== TMN1 (Transmembrane 9 superfamily member 1), Arabidopsis thaliana ==

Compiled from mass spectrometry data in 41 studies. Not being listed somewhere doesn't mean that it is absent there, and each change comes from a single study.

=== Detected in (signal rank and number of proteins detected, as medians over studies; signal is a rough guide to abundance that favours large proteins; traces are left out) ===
mature pollen; rank 590 of 3700 (1 study)
root; rank 1200 of 6600 (5 studies, 1100 to 2800)
cell suspension culture; rank 1000 of 4800 (1 study)
seed; rank 1300 of 7800 (1 study)
embryo; rank 940 of 1900 (1 study)
dry seed; rank 1200 of 2800 (1 study)
shoot; rank 2200 of 5200 (4 studies, 1800 to 3100)
cultured cells; rank 1800 of 3500 (3 studies, 1100 to 1900)
leaf epidermis (Arabidopsis thaliana with Fusarium graminearum); rank 1900 of 3600 (1 study)
seedling; rank 2000 of 4000 (13 studies, middle half 1600 to 2700)
leaf; rank 1900 of 3200 (5 studies, 1100 to 2500)
leaf epidermis; rank 2000 of 3700 (1 study)
whole plant; rank 2300 of 4500 (4 studies, 1200 to 3300)
rosette; rank 2600 of 3800 (3 studies, 650 to 2900)

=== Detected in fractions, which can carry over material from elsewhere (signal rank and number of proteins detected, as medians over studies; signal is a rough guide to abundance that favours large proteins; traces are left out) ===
seed, monosomes; rank 220 of 6300 (1 study)
seed, polysomes; rank 260 of 5300 (1 study)
root, plasma membrane; rank 370 of 4800 (1 study)
inflorescence, nuclei-enriched extract; rank 480 of 3200 (1 study)
shoot, thylakoids; rank 640 of 2600 (1 study)

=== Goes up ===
150 mM NaCl for 2 days vs untreated, in Col-0 — seedlings of Arabidopsis thaliana Col-0 — 2.4x (n=3)

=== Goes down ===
imbibed (48 h) vs after-ripened seeds, monosomal fraction — seeds of Arabidopsis thaliana accession Col-0 — 5.4x (n=3)
imbibed (48 h) vs after-ripened seeds, monosomal fraction — seeds of Arabidopsis thaliana accession Cvi-0 — 6.8x (n=3)
Cvi-0 vs Col-0, imbibed seeds, polysomal fraction — seeds of Arabidopsis thaliana accession Cvi-0 vs seeds of Arabidopsis thaliana accession Col-0 — 3.2x (n=3)
bpg2-2 mutant vs wild type — 3-day-old Arabidopsis thaliana seedlings — 3.6x (n=3)